## Protein SCO2 homolog, mitochondrial (Sco2), Mus musculus

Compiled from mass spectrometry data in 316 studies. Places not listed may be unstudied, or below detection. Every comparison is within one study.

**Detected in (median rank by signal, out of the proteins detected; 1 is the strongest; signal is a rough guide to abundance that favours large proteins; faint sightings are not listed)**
lung adenocarcinoma cells  #460 of 5500 (1 study)
spinal cord macrophages  #1300 of 8400 (1 study)
Hepa 1-6 cells  #1300 of 6100 (2 studies, 140 to 2500)
Y1 cells  #1100 of 3400 (1 study)
hepatocytes  #1500 of 6600 (3 studies, 980 to 3900)
left ventricle  #1500 of 4900 (3 studies, 1200 to 2200)
kidney tubules  #1700 of 6100 (2 studies)
right ventricle  #1600 of 5000 (2 studies, 1200 to 1900)
adipose tissue  #1800 of 6500 (1 study)
brain endothelial cells  #2000 of 7200 (1 study)
brown adipose tissue  #1700 of 5300 (7 studies, 1500 to 2800)
NSC-34 cells  #2000 of 6300 (1 study)
Neuro-2a cells  #1800 of 5200 (4 studies, 1100 to 2500)
C2C12 myotubes  #1900 of 5300 (2 studies, 1200 to 2500)
AML12 cells  #1700 of 4100 (3 studies, 1300 to 1800)
B16-F10 cells  #2400 of 7400 (1 study)
gastric epithelial cells  #1900 of 4400 (1 study)
heart  #2000 of 4700 (20 studies, middle half 1600 to 2500)
cardiomyocytes  #2200 of 5800 (2 studies, 1700 to 2800)
heart infarct border zone  #1600 of 2900 (1 study)
ileum  #2300 of 6100 (1 study)
gastrocnemius muscle  #1900 of 4300 (2 studies, 1900 to 2000)
skeletal muscle fibers  #1300 of 1800 (1 study)
skeletal muscle  #2200 of 5500 (2 studies, 1500 to 3000)
immortalized macrophages  #2100 of 4900 (1 study)
small cell lung cancer cells  #2300 of 5700 (1 study)
IMG microglial cells  #2700 of 7700 (2 studies, 2400 to 2900)
Ba/F3 cells  #2200 of 5300 (2 studies, 1600 to 2800)
morula  #2000 of 4300 (2 studies, 1900 to 2100)
cancer-associated fibroblasts  #2300 of 5500 (1 study)
primary neurons  #3000 of 9200 (1 study)
pericytes  #2300 of 5000 (1 study)
liver-recruited macrophages  #2200 of 4600 (1 study)
N9 microglia  #2600 of 6300 (1 study)
proximal colon  #2500 of 5900 (1 study)
distal colon  #2500 of 6000 (1 study)
NCU10K cells  #2000 of 3600 (1 study)
embryonic fibroblasts  #2600 of 6400 (17 studies, middle half 2400 to 3300)
pancreatic cancer organoids  #2400 of 5100 (1 study)
pancreatic cancer cells  #2800 of 7100 (1 study)
podocytes  #2900 of 7400 (1 study)
BV-2 cells  #2700 of 6200 (3 studies, 2100 to 3300)
blastocyst  #2500 of 5200 (2 studies, 2400 to 2500)
heart left ventricle  #2400 of 5000 (3 studies, 2000 to 3600)
GT1-7 cells  #2300 of 4200 (1 study)
kidney  #2700 of 5800 (16 studies, middle half 2500 to 3200)
late 1-cell embryo  #2600 of 5200 (2 studies, 2500 to 2600)
NIH-3T3 cells  #2500 of 4900 (7 studies, 1600 to 4600)
late 2-cell embryo  #2600 of 5200 (2 studies)
C2C12 cells  #2900 of 6100 (2 studies, 2500 to 3200)
intestinal epithelial cells  #3200 of 7300 (1 study)
liver  #2800 of 5700 (48 studies, middle half 2300 to 3300)
naive CD4+ T cells  #2500 of 4500 (1 study)
anterior presomitic mesoderm  #3200 of 7500 (1 study)
MII oocytes  #2700 of 5200 (2 studies, 2500 to 2900)
somites  #3200 of 7500 (1 study)
hematopoietic progenitor cells  #3100 of 6600 (1 study)
retina  #3300 of 7700 (1 study)
primary hepatocytes  #2700 of 4900 (2 studies, 2400 to 3000)
subcutaneous adipose tissue  #3600 of 8700 (1 study)
osteoclasts  #2200 of 3400 (1 study)
posterior presomitic mesoderm  #3300 of 7400 (1 study)
pancreatic epithelial cells  #2800 of 5400 (1 study)
soleus muscle  #2800 of 4900 (4 studies, 1800 to 3000)
LM3 cells  #3000 of 5800 (1 study)
granulosa cells  #2200 of 3200 (1 study)
cortical astrocytes  #3200 of 6500 (1 study)
visceral adipose tissue  #3700 of 8700 (1 study)
microglia  #3700 of 8500 (2 studies, 2000 to 5400)
stomach  #3500 of 7700 (3 studies, 3500 to 5400)
small intestine  #3300 of 6900 (1 study)
cerebellum  #3200 of 6000 (3 studies, 3000 to 3900)
neuroblastoma tumor  #3700 of 8200 (2 studies, 3600 to 3700)
BMA3.1A7 cells  #3000 of 5500 (1 study)
corpus callosum  #2700 of 4500 (1 study)
fibroblasts  #3600 of 7900 (1 study)
colon epithelial cells  #3400 of 6800 (3 studies, 3200 to 4700)
intestinal organoids  #3000 of 5300 (2 studies, 2600 to 3400)
CD8+ T cells  #3400 of 6800 (12 studies, middle half 2800 to 3800)
hippocampal neurons  #3500 of 7300 (2 studies, 2600 to 4500)
iKras PDAC cells  #3000 of 5100 (1 study)
CD4+ T cells  #3500 of 7200 (4 studies, 3000 to 4800)
brain  #3600 of 7500 (10 studies, middle half 3300 to 4800)
right atrium  #3100 of 5500 (1 study)
left atrium  #3100 of 5500 (1 study)
J774A.1 cells  #3200 of 5900 (1 study)
kidney medullary cells  #2800 of 4200 (1 study)
CLU177 cells  #2700 of 4100 (1 study)
bEnd.3 cells  #3200 of 5600 (1 study)
small intestine epithelium  #3000 of 4900 (1 study)
hippocampus  #3500 of 6600 (11 studies, middle half 2900 to 4200)
round spermatids  #3400 of 6100 (2 studies, 3000 to 3900)
ovary  #3600 of 6900 (2 studies, 3300 to 3900)
RAW264.7 cells  #2800 of 4000 (2 studies, 1900 to 3700)
colon epithelium (Mus musculus with Citrobacter rodentium)  #3500 of 6300 (1 study)
pancreas  #3800 of 7400 (2 studies, 2800 to 4800)
bone marrow inflammatory monocytes  #3600 of 6700 (1 study)
cerebral cortex  #3700 of 6800 (6 studies, 3100 to 5000)
gonadal white adipocytes  #3900 of 7600 (1 study)
MEF cells  #3200 of 5100 (1 study)
cytotoxic T cells  #3700 of 6700 (4 studies, 3100 to 4100)
spleen  #4200 of 8600 (3 studies, 4100 to 4800)
immortalized bone marrow-derived macrophages  #3300 of 5100 (1 study)
cortical neurons  #4000 of 7300 (2 studies)
spermatogonia  #4000 of 7300 (1 study)
dorsal root ganglion  #4400 of 8800 (2 studies, 4200 to 4600)
embryonic stem cells  #3600 of 5800 (4 studies, 1600 to 4100)
Th2 cells  #4000 of 7200 (2 studies, 3900 to 4100)
astrocytes  #3900 of 6800 (2 studies, 2900 to 4900)
tenocytes  #3700 of 6200 (1 study)
MH22a cells  #3800 of 6300 (1 study)
diaphragm  #3800 of 6100 (1 study)
bone marrow-derived macrophages  #3800 of 6300 (3 studies, 3700 to 4200)
preosteoclasts  #3600 of 5600 (1 study)
T cells  #4000 of 6800 (2 studies, 3700 to 4300)
large intestine  #4100 of 7300 (1 study)
sciatic nerve  #4000 of 6700 (2 studies, 3700 to 4300)
splenic red pulp macrophages  #4000 of 6400 (1 study)
cultured microglia  #4200 of 7000 (1 study)
spermatocytes  #4200 of 7000 (1 study)
primary myoblasts  #3900 of 6000 (1 study)
intestine  #4400 of 7600 (3 studies, 2700 to 5500)
paw skin  #4200 of 6900 (2 studies, 4000 to 4300)
glomerulus  #4000 of 6100 (3 studies, 2700 to 4100)
activated B cells  #4500 of 7800 (2 studies, 3800 to 5200)
epididymal white adipose tissue  #4200 of 6700 (2 studies, 3800 to 4600)
B cells  #4500 of 7500 (1 study)
thalamus  #4900 of 8800 (1 study)
prefrontal cortex  #4200 of 6300 (2 studies, 4000 to 4300)
thymus  #4700 of 7900 (2 studies, 4600 to 4800)
hepatoma cells  #4900 of 8600 (1 study)
peritoneal macrophages  #4400 of 6800 (1 study)
MIN6 cells  #4900 of 8300 (1 study)
forebrain  #4700 of 7600 (1 study)
forearm bone  #4400 of 6400 (1 study)
colon  #5200 of 8800 (3 studies, 4500 to 5300)
lung  #5300 of 9100 (3 studies, 4400 to 6500)
blood progenitor cells  #5100 of 8300 (1 study)
lymph node T cells  #4800 of 7000 (1 study)
ML-1 cells  #4900 of 7100 (1 study)
pancreatic islets  #5300 of 8400 (3 studies, 2700 to 5800)
spinal cord stem cell cultures  #5200 of 7700 (1 study)
testis  #5500 of 8400 (3 studies, 5000 to 6900)
glomeruli  #6200 of 9700 (1 study)

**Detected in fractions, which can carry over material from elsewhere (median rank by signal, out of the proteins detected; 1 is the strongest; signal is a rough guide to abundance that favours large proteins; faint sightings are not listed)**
hippocampus, synaptosomes  #820 of 5000 (1 study)
C2C12 cells, nucleus  #1500 of 5800 (1 study)
heart, membranes  #1400 of 4900 (1 study)
kidney, nuclear extract  #1800 of 7200 (1 study)
bone marrow, membranes  #2100 of 8900 (1 study)
liver, nuclear extract  #1800 of 6500 (1 study)

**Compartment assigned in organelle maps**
mitochondrion  kidney, liver, E14TG2a cells

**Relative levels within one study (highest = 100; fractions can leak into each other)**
right ventricle 100, left ventricle 75, left atrium 34, right atrium 33
BV-2 cells 100, cultured microglia 42, microglia 10
heart 100, liver 70, stomach 67, brain 58, down to lung 22

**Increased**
LPS + IL-4 stimulation vs naive, in primary B cells from mouse lymph nodes, activated in culture: 5-fold (n=3)
activated vs naive, in primary B cells from mouse lymph nodes: quantified only in Activated control (n=3)
anti-CD40 + IL-4 (40 h) vs naive, in B cells purified from lymph nodes of adult C57BL/6 mice: 3.9-fold (n=3)
anti-IgM (40 h) vs naive, in B cells purified from lymph nodes of adult C57BL/6 mice: 2.9-fold (n=3)
anti-IgM + anti-CD40 (40 h) vs naive, in B cells purified from lymph nodes of adult C57BL/6 mice: 3-fold (n=3)
anti-IgM + anti-CD40 + IL-4 (40 h) vs naive, in B cells purified from lymph nodes of adult C57BL/6 mice: 3.8-fold (n=3)
anti-IgM + IL-4 (40 h) vs naive, in B cells purified from lymph nodes of adult C57BL/6 mice: 4.1-fold (n=3)
Compound 27 Elovl1 inhibitor (5 days) vs vehicle, in cytoplasmic fraction of bone marrow cells from INR leukemic mice co-cultured with bone marrow endothelial cells: 1.9-fold (n=3)
germline Ucp1 knockout vs wild type, in brown adipose tissue of adult mice: 1.4-fold (n=8)
CD3/CD28 activation for 24 h vs non-stimulated, empty vector, in primary CD4+ T cells from mice transduced with an empty vector: 1.7-fold (n=4)
CD3/CD28 activation for 48 h vs non-stimulated, empty vector, in primary CD4+ T cells from mice transduced with an empty vector: 1.9-fold (n=4)
CD3/CD28 stimulation for 48 h vs not stimulated, Foxk1 knockout, in CD8+ T cells from wild-type mice: 1.9-fold (n=4)
CYLD-deficient vs wild-type, day 3 of reprogramming, in mouse embryonic fibroblasts and early iPSC colonies during reprogramming with Yamanaka factors: 1.7-fold (n=3)
CYLD-deficient vs wild-type, day 4 of reprogramming, in mouse embryonic fibroblasts and early iPSC colonies during reprogramming with Yamanaka factors: 1.5-fold (n=3)
Elp3 knockout vs control, both DMSO, in mouse EPP2 pancreatic cancer cells with doxycycline-induced Cas9: 1.6-fold (n=5)
Ctu1 knockout vs control, both with 50 nM rapamycin, in mouse EPP2 pancreatic cancer cells with doxycycline-induced Cas9: 1.8-fold (n=5)
Elp3 knockout vs control, both with 50 nM rapamycin, in mouse EPP2 pancreatic cancer cells with doxycycline-induced Cas9: 1.9-fold (n=5)
48 h vs 0 h, in mouse embryonic stem cell-derived gastruloids: 1.8-fold (n=3)
72 h vs 0 h, in mouse embryonic stem cell-derived gastruloids: 1.8-fold (n=3)
96 h vs 0 h, in mouse embryonic stem cell-derived gastruloids: 2-fold (n=3)
Ssbp1 knockout vs control, in ultrapure mitochondria isolated from hearts of 11-week-old mice: 1.8-fold (n=5)
Ssbp1 knockout vs control, in ultrapure mitochondria isolated from hearts of 17-week-old mice: 1.9-fold (n=5)
Polrmt knockout vs control, in Percoll-purified mitochondria from hearts of mice: 3-fold (n=9)
Mterf4 knockout vs control, in Percoll-purified mitochondria from hearts of mice: 2.4-fold (n=4)
4 weeks vs 1 week of age, in kidney of C57BL/6J mice: 2.3-fold (n=10)
DEN-induced tumor vs saline-treated liver, in mitochondria isolated from liver of adult C3H/HeJ mice: 1.9-fold (n=8)
NPLC0393 vs no NPLC0393, both with CCl4, in liver of male C57BL/6 mice: 1.3-fold (n=3)
IMT vs vehicle, both on a chow diet, in ultrapure mitochondria isolated from liver of adult male C57BL/6N mice on a chow diet: 1.9-fold (n=3)
IMT vs vehicle, both on a high-fat diet, in ultrapure mitochondria isolated from liver of adult male C57BL/6N mice on a high-fat diet: 2.1-fold (n=3)
liver-specific Lonp1 knockout vs wild type, in liver of mice: 5-fold (n=3)
long-acting glucagon analogue vs vehicle, chow diet, in liver of mice: 1.6-fold (n=4)
osmotic stress (sucrose 450 mosm/L, 24 h) vs control medium, both mock transfected, in mouse embryonic fibroblast (MEF) cells: 3.5-fold (n=5)
osmotic stress (sucrose 450 mosm/L, 24 h) vs control medium, both Bpgm knockdown, in mouse embryonic fibroblast (MEF) cells: 3.1-fold (n=5)
24 h 2D culture of primary hepatocytes vs whole liver, in primary hepatocytes isolated from liver of adult male C57BL/6NTac mice and 2D-cultured vs liver of adult male C57BL/6NTac mice: quantified only in Cultured 24 h (n=8)
early diplotene vs late pachytene spermatocytes, in sorted male germ cells from mouse testis: 1.8-fold (n=3)
cold (5 °C) vs thermoneutral (30 °C), 3 weeks, in subcutaneous white adipose tissue of male C57BL/6J mice: 3.6-fold (n=5)

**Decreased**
Igf2 GGCT motif deletion vs wild type, in C2C12 mouse myoblast cell lysates: 2.1-fold
wild-type C. rodentium-attached cells (6 dpi) vs uninfected, in EpCAM+ colonic epithelial cells sorted from distal colon of C57BL/6 mice: 1.4-fold (n=3)
ZNG1 mutant vs wild type, both with Beng50, in cultured mouse cells with mutant ZNG1 vs cultured mouse cells with wild-type ZNG1: 1.6-fold (n=4)
Usp30 knockout vs wild type, IL-2 maintained, in in vitro activated cytotoxic T lymphocytes from mouse, maintained in IL-2: 8.3-fold (n=4)
Usp30 knockout vs wild type, both restimulated with anti-CD3 for 4.5 h, in in vitro activated cytotoxic T lymphocytes from mouse, maintained in IL-2: 13-fold (n=4)
Usp30 knockout vs wild type, both restimulated with anti-CD3 for 4.5 h plus cycloheximide, in in vitro activated cytotoxic T lymphocytes from mouse, maintained in IL-2: 11-fold (n=4)
treated vs untreated, in distal colon of mice: 1.5-fold (n=8)
Rbm20-R636Q homozygous (DCM) vs wild type, both given PBS, in hearts of mice: 1.4-fold (n=4)
unilateral ureteral obstruction vs sham operation, in kidney of adult mice: quantified only in Sham (n=5)
valinomycin vs vehicle, in mouse NIH-3T3 fibroblasts: quantified only in DMSO control (n=3)

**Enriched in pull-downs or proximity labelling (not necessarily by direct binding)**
ATG7(2) pull-down vs empty vector pull-down, in anti-FLAG pull-downs from Atg7 knockout mouse embryonic fibroblasts: 2.3-fold (n=3)

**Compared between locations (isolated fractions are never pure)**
dorsal spinal cord vs dorsal root ganglia, in Mus musculus: 1.5-fold higher (n=6)
kidney vs brain, in Mus musculus: 1.4-fold higher (n=2)
left atrium vs left ventricle, in heart tissue of mice: 2.2-fold lower (n=3)
liver vs brain, in Mus musculus: 1.4-fold higher (n=2)
lung vs kidney, in Mus musculus: 2.4-fold lower (n=3)
lung vs liver, ZT7, in Mus musculus nuclear extract: 3.5-fold lower (n=3)
lung vs liver, ZT10, in Mus musculus nuclear extract: 3-fold lower (n=3)
right atrium vs right ventricle, in heart tissue of mice: 3-fold lower (n=3)